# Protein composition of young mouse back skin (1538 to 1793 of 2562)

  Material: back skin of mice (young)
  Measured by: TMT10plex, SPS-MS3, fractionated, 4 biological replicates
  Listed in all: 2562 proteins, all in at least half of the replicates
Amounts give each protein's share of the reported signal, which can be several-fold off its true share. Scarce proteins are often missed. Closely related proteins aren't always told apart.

| rank | symbol | description | share (ppm) |
| --- | --- | --- | --- |
| 1538 | Psmb5 | Proteasome subunit beta type-5 | 53 |
| 1539 | Palm | Paralemmin-1 | 53 |
| 1540 | Cd48 | CD48 antigen | 53 |
| 1541 | Dhx15 | ATP-dependent RNA helicase DHX15 | 53 |
| 1542 | Kplce | KPRP N-terminal and LCE C-terminal like protein | 53 |
| 1543 | Uchl5 | Ubiquitin carboxyl-terminal hydrolase isozyme L5 | 53 |
| 1544 | Ly6d | Lymphocyte antigen 6D | 53 |
| 1545 | Asl | Argininosuccinate lyase | 53 |
| 1546 | Cpa4 | Carboxypeptidase A4 | 53 |
| 1547 | Myo1f | Unconventional myosin-If | 52 |
| 1548 | Diaph1 | Protein diaphanous homolog 1 | 52 |
| 1549 | Metap2 | Methionine aminopeptidase 2 | 52 |
| 1550 | Timm8a1/Timm8a2 | Mitochondrial import inner membrane translocase subunit Tim8 A | 52 |
| 1551 | Serpina3j | Serine (or cysteine) peptidase inhibitor, clade A (alpha-1 antiproteinase, antitrypsin), member 3J | 52 |
| 1552 | Ptpa | Serine/threonine-protein phosphatase 2A activator | 52 |
| 1553 | Adh6a | Alcohol dehydrogenase 6A (class V) | 52 |
| 1554 | Txnrd1 | Thioredoxin reductase 1, cytoplasmic | 52 |
| 1555 | Ptgfrn | Prostaglandin F2 receptor negative regulator | 52 |
| 1556 | Vsig8 | V-set and immunoglobulin domain-containing protein 8 | 51 |
| 1557 | Tacstd2 | Tumor-associated calcium signal transducer 2 | 51 |
| 1558 | Hsd17b11 | Estradiol 17-beta-dehydrogenase 11 | 51 |
| 1559 | Actr1b | Beta-centractin | 51 |
| 1560 | Apoc1 | Apolipoprotein C-I | 51 |
| 1561 | Gpx4 | Phospholipid hydroperoxide glutathione peroxidase GPX4 | 51 |
| 1562 | Rai14 | Ankycorbin | 51 |
| 1563 | Pafah1b2 | Platelet-activating factor acetylhydrolase IB subunit alpha2 | 51 |
| 1564 | Abhd14b | Putative protein-lysine deacylase ABHD14B | 51 |
| 1565 | Pdcd4 | Programmed cell death protein 4 | 51 |
| 1566 | Rab22a | Ras-related protein Rab-22A | 51 |
| 1567 | Rab3il1 | Guanine nucleotide exchange factor for Rab-3A | 51 |
| 1568 | Gmfg | Glia maturation factor gamma | 51 |
| 1569 | Krtap19-3 | Keratin-associated protein 19-3 | 51 |
| 1570 | Pgrmc2 | Membrane-associated progesterone receptor component 2 | 51 |
| 1571 | Nup54 | Nuclear pore complex protein Nup54 | 51 |
| 1572 | Atp5f1d | ATP synthase F(1) complex subunit delta, mitochondrial | 50 |
| 1573 | Adh1 | Alcohol dehydrogenase 1 | 50 |
| 1574 | Acot13 | Acyl-coenzyme A thioesterase 13 | 50 |
| 1575 | Chdh | Choline dehydrogenase, mitochondrial | 50 |
| 1576 | Arl8a | ADP-ribosylation factor-like protein 8A | 50 |
| 1577 | Ddb1 | DNA damage-binding protein 1 | 50 |
| 1578 | Srsf2 | Serine/arginine-rich splicing factor 2 | 50 |
| 1579 | Tnpo1 | Transportin-1 | 50 |
| 1580 | Scara5 | Scavenger receptor class A member 5 | 50 |
| 1581 | Atad3a | ATPase family AAA domain-containing protein 3A | 50 |
| 1582 | Eftud2 | 116 kDa U5 small nuclear ribonucleoprotein component | 50 |
| 1583 | Psmb6 | Proteasome subunit beta type-6 | 50 |
| 1584 | Chp1 | Calcineurin B homologous protein 1 | 50 |
| 1585 | Pon2 | Serum paraoxonase/arylesterase 2 | 50 |
| 1586 | Pmpca | Mitochondrial-processing peptidase subunit alpha | 50 |
| 1587 | Fkbp15 | FK506-binding protein 15 | 50 |
| 1588 | Wasf2 | Actin-binding protein WASF2 | 49 |
| 1589 | Sh3bp1 | SH3 domain-binding protein 1 | 49 |
| 1590 | Pycr2 | Pyrroline-5-carboxylate reductase 2 | 49 |
| 1591 | Eif2s2 | Eukaryotic translation initiation factor 2 subunit 2 | 49 |
| 1592 | Thrap3 | Thyroid hormone receptor-associated protein 3 | 49 |
| 1593 | Acbd3 | Golgi resident protein GCP60 | 49 |
| 1594 | Rad23b | UV excision repair protein RAD23 homolog B | 49 |
| 1595 | Aldh4a1 | Delta-1-pyrroline-5-carboxylate dehydrogenase, mitochondrial | 49 |
| 1596 | Dync1li2 | Cytoplasmic dynein 1 light intermediate chain 2 | 49 |
| 1597 | Adsl | Adenylosuccinate lyase | 49 |
| 1598 | Micos13 | MICOS complex subunit MIC13 | 49 |
| 1599 | Strn | Striatin | 49 |
| 1600 | Comt | Catechol O-methyltransferase | 49 |
| 1601 | Chmp2a | Charged multivesicular body protein 2a | 48 |
| 1602 | Crocc | Rootletin | 48 |
| 1603 | Ndufs5 | NADH dehydrogenase [ubiquinone] iron-sulfur protein 5 | 48 |
| 1604 | Smu1 | WD40 repeat-containing protein SMU1 | 48 |
| 1605 | Ppif | Peptidyl-prolyl cis-trans isomerase F, mitochondrial | 48 |
| 1606 | Acot7 | Cytosolic acyl coenzyme A thioester hydrolase | 48 |
| 1607 | Itga3 | Integrin alpha-3 | 48 |
| 1608 | Dsg1b | Desmoglein-1-beta | 48 |
| 1609 | Tmx1 | Thioredoxin-related transmembrane protein 1 | 48 |
| 1610 | Grhpr | Glyoxylate reductase/hydroxypyruvate reductase | 48 |
| 1611 | Man2b1 | Lysosomal alpha-mannosidase | 48 |
| 1612 | Txnl1 | Thioredoxin-like protein 1 | 48 |
| 1613 | Sh3gl1 | Endophilin-A2 | 48 |
| 1614 | Col4a6 | Collagen, type IV, alpha 6 | 48 |
| 1615 | Stx4 | Syntaxin-4 | 47 |
| 1616 | Apod | Apolipoprotein D | 47 |
| 1617 | Krt81 | Keratin, type II cuticular Hb1 | 47 |
| 1618 | Tst | Thiosulfate sulfurtransferase | 47 |
| 1619 | Serpinb7 | Serpin B7 | 47 |
| 1620 | Psmb8 | Proteasome subunit beta type-8 | 47 |
| 1621 | Flot1 | Flotillin-1 | 47 |
| 1622 | Fam25a | Protein FAM25A | 46 |
| 1623 | Csta | Cystatin-A | 46 |
| 1624 | Kera | Keratocan | 46 |
| 1625 | Pfkl | ATP-dependent 6-phosphofructokinase, liver type | 46 |
| 1626 | Rpl37a | Large ribosomal subunit protein eL43 | 46 |
| 1627 | Eps8l2 | Epidermal growth factor receptor kinase substrate 8-like protein 2 | 46 |
| 1628 | Sdcbp | Syntenin-1 | 46 |
| 1629 | Synm | Synemin | 46 |
| 1630 | Scarb2 | Lysosome membrane protein 2 | 46 |
| 1631 | Iah1 | Isoamyl acetate-hydrolyzing esterase 1 homolog | 46 |
| 1632 | Arhgef7 | Rho guanine nucleotide exchange factor 7 | 46 |
| 1633 | Acp6 | Lysophosphatidic acid phosphatase type 6 | 46 |
| 1634 | Nipsnap1 | Protein NipSnap homolog 1 | 45 |
| 1635 | Smarcd2 | SWI/SNF-related matrix-associated actin-dependent regulator of chromatin subfamily D member 2 | 45 |
| 1636 | Atp5mf | ATP synthase F(0) complex subunit f, mitochondrial | 45 |
| 1637 | Ly6g6c | Lymphocyte antigen 6 complex locus protein G6c | 45 |
| 1638 | Hmgcs1 | Hydroxymethylglutaryl-CoA synthase, cytoplasmic | 45 |
| 1639 | Bdh1 | D-beta-hydroxybutyrate dehydrogenase, mitochondrial | 45 |
| 1640 | Nfix | Nuclear factor 1 X-type | 45 |
| 1641 | Sart3 | Spliceosome associated factor 3, U4/U6 recycling protein | 45 |
| 1642 | Pfdn4 | Prefoldin subunit 4 | 45 |
| 1643 | C6 | Complement component C6 | 45 |
| 1644 | Cacna2d1 | Voltage-dependent calcium channel subunit alpha-2/delta-1 | 45 |
| 1645 | Gripap1 | GRIP1-associated protein 1 | 44 |
| 1646 | Ddx46 | Probable ATP-dependent RNA helicase DDX46 | 44 |
| 1647 | Cavin2 | Caveolae-associated protein 2 | 44 |
| 1648 | Mgl2 | Macrophage galactose N-acetyl-galactosamine specific lectin 2 | 44 |
| 1649 | Slmap | Sarcolemmal membrane-associated protein | 44 |
| 1650 | Palmd | Palmdelphin | 44 |
| 1651 | Afg3l2 | Mitochondrial inner membrane m-AAA protease component AFG3L2 | 44 |
| 1652 | Cyfip1 | Cytoplasmic FMR1-interacting protein 1 | 44 |
| 1653 | Ddx23 | Probable ATP-dependent RNA helicase DDX23 | 44 |
| 1654 | Cyb5b | Cytochrome b5 type B | 44 |
| 1655 | Pabpn1 | Polyadenylate-binding protein 2 | 44 |
| 1656 | L1cam | Neural cell adhesion molecule L1 | 44 |
| 1657 | Rcc2 | Protein RCC2 | 43 |
| 1658 | Hdac1 | Histone deacetylase 1 | 43 |
| 1659 | Gps1 | COP9 signalosome complex subunit 1 | 43 |
| 1660 | Enpp3 | Ectonucleotide pyrophosphatase/phosphodiesterase family member 3 | 43 |
| 1661 | Sec63 | Translocation protein SEC63 homolog | 43 |
| 1662 | Tppp3 | Tubulin polymerization-promoting protein family member 3 | 43 |
| 1663 | Edc4 | Enhancer of mRNA-decapping protein 4 | 43 |
| 1664 | Casp1 | Caspase-1 | 43 |
| 1665 | Mprip | Myosin phosphatase Rho-interacting protein | 43 |
| 1666 | Alg5 | Dolichyl-phosphate beta-glucosyltransferase | 43 |
| 1667 | Ttc38 | Tetratricopeptide repeat protein 38 | 43 |
| 1668 | Arpc5l | Actin-related protein 2/3 complex subunit 5-like protein | 43 |
| 1669 | Tnni2 | Troponin I, fast skeletal muscle | 42 |
| 1670 | Ckap5 | Cytoskeleton-associated protein 5 | 42 |
| 1671 | Abce1 | ATP-binding cassette sub-family E member 1 | 42 |
| 1672 | Ctsl | Procathepsin L | 42 |
| 1673 | Ssrp1 | FACT complex subunit SSRP1 | 42 |
| 1674 | Wdr5 | WD repeat-containing protein 5 | 42 |
| 1675 | Ankfy1 | Rabankyrin-5 | 42 |
| 1676 | Usp4 | Ubiquitin carboxyl-terminal hydrolase 4 | 42 |
| 1677 | Dnajc13 | DnaJ heat shock protein family (Hsp40) member C13 | 42 |
| 1678 | Lamp1 | Lysosome-associated membrane glycoprotein 1 | 42 |
| 1679 | Egfr | Epidermal growth factor receptor | 42 |
| 1680 | Pfkm | ATP-dependent 6-phosphofructokinase, muscle type | 42 |
| 1681 | Eif3g | Eukaryotic translation initiation factor 3 subunit G | 41 |
| 1682 | Bicd2 | Protein bicaudal D homolog 2 | 41 |
| 1683 | Ist1 | IST1 homolog | 41 |
| 1684 | Tgm3 | Protein-glutamine gamma-glutamyltransferase E | 41 |
| 1685 | Cd207 | C-type lectin domain family 4 member K | 41 |
| 1686 | Fam114a1 | Protein Noxp20 | 41 |
| 1687 | Apex1 | DNA repair nuclease/redox regulator APEX1 | 41 |
| 1688 | S100a7l2 | S100 calcium binding protein A7 like 2 | 41 |
| 1689 | Prpf40a | Pre-mRNA-processing factor 40 homolog A | 41 |
| 1690 | Msi2 | RNA-binding protein Musashi homolog 2 | 41 |
| 1691 | Nolc1 | Nucleolar and coiled-body phosphoprotein 1 | 41 |
| 1692 | Xrn2 | 5'-3' exoribonuclease 2 | 41 |
| 1693 | Agfg1 | Arf-GAP domain and FG repeat-containing protein 1 | 41 |
| 1694 | Sfxn1 | Sideroflexin-1 | 41 |
| 1695 | Hnrnpdl | Heterogeneous nuclear ribonucleoprotein D-like | 41 |
| 1696 | Fam98b | Protein FAM98B | 40 |
| 1697 | Chmp5 | Charged multivesicular body protein 5 | 40 |
| 1698 | Mccc1 | Methylcrotonoyl-CoA carboxylase subunit alpha, mitochondrial | 40 |
| 1699 | Isoc2a | Isochorismatase domain-containing protein 2A | 40 |
| 1700 | Spink5 | Serine peptidase inhibitor, Kazal type 5 | 40 |
| 1701 | Sdr16c5 | Epidermal retinol dehydrogenase 2 | 40 |
| 1702 | Qsox1 | Sulfhydryl oxidase 1 | 40 |
| 1703 | Mrpl12 | Large ribosomal subunit protein bL12m | 40 |
| 1704 | Ndrg1 | Protein NDRG1 | 40 |
| 1705 | Ca1 | Carbonic anhydrase 1 | 40 |
| 1706 | Ndufa13 | NADH dehydrogenase [ubiquinone] 1 alpha subcomplex subunit 13 | 40 |
| 1707 | U2af1 | Splicing factor U2AF 35 kDa subunit | 40 |
| 1708 | Apoc3 | Apolipoprotein C-III | 40 |
| 1709 | Lyz2 | Lysozyme C-2 | 40 |
| 1710 | Colgalt1 | Procollagen galactosyltransferase 1 | 40 |
| 1711 | Cul3 | Cullin-3 | 40 |
| 1712 | Eif3i | Eukaryotic translation initiation factor 3 subunit I | 40 |
| 1713 | Krt72 | Keratin, type II cytoskeletal 72 | 40 |
| 1714 | Preb | Guanine nucleotide-exchange factor SEC12 | 40 |
| 1715 | Cox6c | Cytochrome c oxidase subunit 6C | 39 |
| 1716 | Arl8b | ADP-ribosylation factor-like protein 8B | 39 |
| 1717 | Rangap1 | Ran GTPase-activating protein 1 | 39 |
| 1718 | Tnks1bp1 | 182 kDa tankyrase-1-binding protein | 39 |
| 1719 | Cpox | Oxygen-dependent coproporphyrinogen-III oxidase, mitochondrial | 39 |
| 1720 | Ccdc6 | Coiled-coil domain-containing protein 6 | 39 |
| 1721 | Bag3 | BAG family molecular chaperone regulator 3 | 39 |
| 1722 | Usp7 | Ubiquitin carboxyl-terminal hydrolase 7 | 39 |
| 1723 | Rbfox2/Rbfox1 | RNA binding protein fox-1 homolog 2 | 39 |
| 1724 | C1qa | Complement C1q subcomponent subunit A | 39 |
| 1725 | Sorbs1 | Sorbin and SH3 domain-containing protein 1 | 39 |
| 1726 | Ndufa12 | NADH dehydrogenase [ubiquinone] 1 alpha subcomplex subunit 12 | 39 |
| 1727 | Hsph1 | Heat shock protein 105 kDa | 38 |
| 1728 | Snx12 | Sorting nexin-12 | 38 |
| 1729 | Rpl36 | Large ribosomal subunit protein eL36 | 38 |
| 1730 | Usp14 | Ubiquitin carboxyl-terminal hydrolase 14 | 38 |
| 1731 | Septin6 | Septin-6 | 38 |
| 1732 | Usp9x/Usp9y | Ubiquitin carboxyl-terminal hydrolase 9X | 38 |
| 1733 | Myo1g | Unconventional myosin-Ig | 38 |
| 1734 | Eps8l1 | Epidermal growth factor receptor kinase substrate 8-like protein 1 | 38 |
| 1735 | Dcps | m7GpppX diphosphatase | 38 |
| 1736 | Trnt1 | CCA tRNA nucleotidyltransferase 1, mitochondrial | 38 |
| 1737 | Faf2 | FAS-associated factor 2 | 38 |
| 1738 | Sec23b | Protein transport protein Sec23B | 38 |
| 1739 | Galm | Galactose mutarotase | 38 |
| 1740 | A0A087WQH8 |  | 38 |
| 1741 | Srsf11 | Serine and arginine-rich splicing factor 11 | 38 |
| 1742 | Gstz1 | Maleylacetoacetate isomerase | 38 |
| 1743 | Krt78 | Keratin 78 | 38 |
| 1744 | Syne3 | Nesprin-3 | 38 |
| 1745 | Mmut | Methylmalonyl-CoA mutase, mitochondrial | 38 |
| 1746 | Dbnl | Drebrin-like protein | 38 |
| 1747 | Gnpda1 | Glucosamine-6-phosphate deaminase 1 | 38 |
| 1748 | Rab32 | Ras-related protein Rab-32 | 37 |
| 1749 | Cd9 | CD9 antigen | 37 |
| 1750 | Fubp1 | Far upstream element-binding protein 1 | 37 |
| 1751 | Hagh | Hydroxyacylglutathione hydrolase, mitochondrial | 37 |
| 1752 | Rp2 | Protein XRP2 | 37 |
| 1753 | Selenof | Selenoprotein F | 37 |
| 1754 | Prps1/Prps2 | Ribose-phosphate pyrophosphokinase 1 | 37 |
| 1755 | Tomm40 | Mitochondrial import receptor subunit TOM40 homolog | 37 |
| 1756 | Atp5mk | ATP synthase F(0) complex subunit k, mitochondrial | 37 |
| 1757 | Arsa | Arylsulfatase A | 37 |
| 1758 | Gls | Glutaminase kidney isoform, mitochondrial | 37 |
| 1759 | Sec24d | SEC24 homolog D, COPII coat complex component | 37 |
| 1760 | Txndc12 | Thioredoxin domain-containing protein 12 | 37 |
| 1761 | Pdxdc1 | Pyridoxal-dependent decarboxylase domain-containing protein 1 | 37 |
| 1762 | Slc27a3 | Long-chain fatty acid transport protein 3 | 37 |
| 1763 | Pi4k2a | Phosphatidylinositol 4-kinase type 2-alpha | 37 |
| 1764 | Timm50 | Mitochondrial import inner membrane translocase subunit TIM50 | 36 |
| 1765 | Mcts1/Mcts2 | Malignant T-cell-amplified sequence 1 | 36 |
| 1766 | Nipsnap3b | Protein NipSnap homolog 3B | 36 |
| 1767 | Flii | Protein flightless-1 homolog | 36 |
| 1768 | Mia3 | Transport and Golgi organization protein 1 homolog | 36 |
| 1769 | Ttll12 | Tubulin--tyrosine ligase-like protein 12 | 36 |
| 1770 | Faah | Fatty-acid amide hydrolase 1 | 36 |
| 1771 | Pdpr | Pyruvate dehydrogenase phosphatase regulatory subunit, mitochondrial | 36 |
| 1772 | Loxl1 | Lysyl oxidase homolog 1 | 36 |
| 1773 | Mybbp1a | Myb-binding protein 1A | 36 |
| 1774 | Cox7a2 | Cytochrome c oxidase subunit 7A2, mitochondrial | 36 |
| 1775 | Ldb3 | LIM domain-binding protein 3 | 36 |
| 1776 | Atg3 | Ubiquitin-like-conjugating enzyme ATG3 | 36 |
| 1777 | Fermt2 | Fermitin family homolog 2 | 36 |
| 1778 | Ssbp1 | Single-stranded DNA-binding protein, mitochondrial | 36 |
| 1779 | Map2k1/Map2k2 | Dual specificity mitogen-activated protein kinase kinase 1 | 36 |
| 1780 | Hnrnph2 | Heterogeneous nuclear ribonucleoprotein H2 | 36 |
| 1781 | Ctbp1 | C-terminal-binding protein 1 | 36 |
| 1782 | Ykt6 | Synaptobrevin homolog YKT6 | 36 |
| 1783 | Snx18 | Sorting nexin-18 | 36 |
| 1784 | Slc27a1 | Long-chain fatty acid transport protein 1 | 36 |
| 1785 | Tmem214 | Transmembrane protein 214 | 36 |
| 1786 | Hibch | 3-hydroxyisobutyryl-CoA hydrolase, mitochondrial | 36 |
| 1787 | Cisd2 | CDGSH iron-sulfur domain-containing protein 2 | 36 |
| 1788 | Tsnax | Translin-associated protein X | 35 |
| 1789 | Emd | Emerin | 35 |
| 1790 | C8g | Complement component C8 gamma chain | 35 |
| 1791 | Ppp3r1 | Calcineurin subunit B type 1 | 35 |
| 1792 | Prph | Peripherin | 35 |
| 1793 | Aldoc | Fructose-bisphosphate aldolase C | 35 |